ADP-ribosylation factor 1 (arf1l) in Danio rerio

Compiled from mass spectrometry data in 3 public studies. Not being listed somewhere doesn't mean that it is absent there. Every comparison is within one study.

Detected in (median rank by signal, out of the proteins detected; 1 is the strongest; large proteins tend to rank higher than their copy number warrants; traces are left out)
larval trunk: rank 420 of 5700 (1 study)
embryo: rank 760 of 7700 (1 study)
larva: rank 2700 of 6000 (1 study)